Lman1 Protein ERGIC-53, Rattus norvegicus [Q62902]

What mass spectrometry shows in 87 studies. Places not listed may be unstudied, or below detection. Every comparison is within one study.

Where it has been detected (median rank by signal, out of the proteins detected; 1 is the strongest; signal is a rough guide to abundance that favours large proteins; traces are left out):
submandibular gland	#120 of 4700 (1 study)
prostate	#150 of 3900 (1 study)
INS-1E cells	#310 of 6300 (2 studies, 240 to 380)
biotube graft	#190 of 1600 (1 study)
bone marrow mesenchymal stromal cells	#460 of 7300 (1 study)
neurointermediate lobe of pituitary	#470 of 7400 (2 studies, 450 to 500)
RCS cells	#340 of 3400 (1 study)
Sertoli cells	#460 of 4400 (1 study)
lung	#500 of 5100 (3 studies, 390 to 640)
cardiac fibroblasts	#380 of 2800 (1 study)
astrocytes	#450 of 3700 (1 study)
liver	#450 of 3000 (14 studies, middle half 330 to 650)
primitive heart tube	#710 of 7100 (1 study)
INS-1 832/13 cells	#490 of 3200 (1 study)
cardiomyocytes	#550 of 3500 (4 studies, 290 to 650)
INS-1 cells	#660 of 5000 (1 study)
primary hepatocytes	#440 of 2200 (1 study)
left ventricle	#700 of 5400 (1 study)
cardiomyocyte-neuron co-culture	#500 of 2500 (1 study)
left atrium	#760 of 5600 (1 study)
cultured neuronal cells	#810 of 6300 (1 study)
heart primordium	#880 of 7200 (1 study)
right atrium	#790 of 5700 (1 study)
blood	#400 of 1400 (1 study)
spleen	#570 of 2600 (1 study)
liver microtissues	#360 of 880 (1 study)
kidney	#780 of 4000 (6 studies, 630 to 1500)
C6 cells	#460 of 1300 (1 study)
R28 cells	#830 of 4200 (1 study)
spermatocytes	#850 of 4300 (1 study)
oligodendrocyte precursor cells	#760 of 3400 (1 study)
heart	#850 of 4300 (8 studies, middle half 660 to 1100)
skeletal muscle	#690 of 2600 (2 studies, 660 to 730)
atrial cardiomyocytes	#920 of 4400 (1 study)
right ventricle	#1000 of 5300 (1 study)
PC12 cells	#870 of 3600 (1 study)
glomerulus	#1200 of 6200 (1 study)
kidney tubules	#1200 of 5900 (1 study)
testis	#870 of 3000 (4 studies, 740 to 1100)
NR8383 cells	#1000 of 3700 (2 studies, 600 to 1400)
spermatids	#1100 of 4200 (1 study)
NR8383 macrophages	#620 of 1300 (1 study)
heart left ventricle	#1200 of 3300 (4 studies, 640 to 1400)
cochlea	#940 of 2000 (1 study)
muscle	#820 of 1400 (1 study)
ovary	#1100 of 2400 (1 study)
cortical neurons	#1300 of 3300 (2 studies, 1100 to 1600)
heart ventricle	#1100 of 2100 (1 study)
colon	#1000 of 1800 (1 study)
cerebellum molecular layer	#2100 of 5100 (1 study)
cerebellar white matter	#2100 of 4900 (1 study)
trigeminal ganglion	#2100 of 4800 (1 study)
brain	#1800 of 3200 (5 studies, 1300 to 2300)
medial prefrontal cortex	#2200 of 4500 (1 study)
medial amygdala	#2200 of 4500 (1 study)
lateral septum	#2200 of 3800 (1 study)
hippocampus	#2500 of 4800 (5 studies, 2000 to 3700)
spinal cord	#2800 of 5500 (4 studies, 1500 to 3900)
frontal cortex	#2800 of 5800 (2 studies, 1400 to 4300)
nucleus accumbens	#3600 of 5900 (2 studies, 2200 to 5000)

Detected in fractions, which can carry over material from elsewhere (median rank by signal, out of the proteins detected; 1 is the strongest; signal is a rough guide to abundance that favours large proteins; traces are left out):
L6 myoblasts, membranes	#97 of 6200 (1 study)
INS-1E cells, membranes	#160 of 9300 (1 study)
liver, microsomes	#170 of 5400 (1 study)
cardiomyocytes, membranes and myofilaments	#190 of 1500 (1 study)
INS-1E cells, nucleus	#580 of 9300 (1 study)
cultured neuronal cells, culture medium	#560 of 2900 (1 study)

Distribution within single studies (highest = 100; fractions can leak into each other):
liver 100, lung 32, heart 23, kidney 23, down to brain 7
liver 100, kidney 35, testis 32, brain 17
fractions of INS-1E cells: membranes 100, whole 63, nucleus 43, cytoplasm 2

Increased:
pregnancy (day 18 of gestation) vs non-pregnant, in liver of adult female Wistar rats: 1.7x (n=7)

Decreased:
Rbm20 knockout vs wild type, in ventricular heart tissue of 3-week-old rats: 1.5x (n=8)
3 days of differentiation vs undifferentiated myoblasts, in membrane-enriched fraction of rat L6 myoblast cell line differentiated into myotubes: 1.4x (n=3)
7-day myotubes vs undifferentiated myoblasts, in membrane-enriched fraction of rat L6 myoblast cell line differentiated into myotubes: 1.8x (n=3)

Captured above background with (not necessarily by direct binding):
vinculin pull-down vs IgG control, in immunoprecipitates from cultured rat cardiomyocytes: quantified only in Vinculin IP (n=3)
UV crosslinking vs no UV, after pacSph labelling, in streptavidin pull-downs of pacSph-labelled sphingolipid-protein complexes from Sgpl1-knockout rat Ins1E cells: 3.2x (n=4, technical repeats)

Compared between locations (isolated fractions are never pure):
brain vs liver, in Rattus norvegicus: 5.5x lower (n=3)
cardiac fibroblasts vs cardiomyocytes, in Rattus norvegicus: 1.8x higher (n=3)
cytoplasm vs total lysate, in Rattus norvegicus INS-1E cells: 43x lower (n=3)
nucleus vs total lysate, in Rattus norvegicus INS-1E cells: 1.5x lower (n=3)
kidney vs liver, in Rattus norvegicus: 3x lower (n=3)
liver vs brain, in Rattus norvegicus: 13x higher (n=8, technical repeats)
skeletal muscle vs liver, both fresh frozen, in Rattus norvegicus: 6.6x lower (n=4)
testis vs liver, both fresh frozen, in Rattus norvegicus: 5.6x lower (n=4)
testis vs kidney, in Rattus norvegicus: 1.6x lower (n=4)
testis vs liver, in Rattus norvegicus: 2.8x lower (n=3)